== Rattus norvegicus Zfp512b – Zinc finger protein 512B [A0A8I6AJD9] ==

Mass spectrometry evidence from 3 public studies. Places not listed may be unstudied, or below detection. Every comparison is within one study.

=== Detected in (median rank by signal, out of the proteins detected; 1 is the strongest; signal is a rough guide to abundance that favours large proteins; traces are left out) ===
  INS-1E cells: #1900 of 10000 (1 study)
  R28 cells: #1800 of 4200 (1 study)
  INS-1 cells: #2800 of 5000 (1 study)

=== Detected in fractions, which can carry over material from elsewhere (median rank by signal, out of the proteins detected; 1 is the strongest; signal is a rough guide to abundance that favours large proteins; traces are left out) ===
  INS-1E cells, membranes: #900 of 9300 (1 study)
  INS-1E cells, nucleus: #1400 of 9300 (1 study)

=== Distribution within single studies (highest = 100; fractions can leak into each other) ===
  fractions of INS-1E cells: membranes 100, nucleus 80, whole 43, cytoplasm 6

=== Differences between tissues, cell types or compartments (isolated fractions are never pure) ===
  cytoplasm vs total lysate — Rattus norvegicus INS-1E cells — 10x lower (n=3)
  membrane fraction vs total lysate — Rattus norvegicus INS-1E cells — 1.9x higher (n=3)
  nucleus vs total lysate — Rattus norvegicus INS-1E cells — 1.8x higher (n=3)